Plasmodium berghei PBANKA_0715500 – phosphoglucomutase-2

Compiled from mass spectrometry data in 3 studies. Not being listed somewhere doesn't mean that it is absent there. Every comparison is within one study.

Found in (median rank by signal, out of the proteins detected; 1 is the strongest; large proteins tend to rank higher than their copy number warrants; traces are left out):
- schizonts — rank 160 of 1800 (1 study)
- zygotes — rank 550 of 1200 (1 study)

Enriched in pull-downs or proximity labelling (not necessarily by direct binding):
- mCherry-PP1c pull-down vs wild-type control pull-down [anti-RFP pull-downs from Plasmodium berghei ANKA gametocytes]: 2.8× (n=5)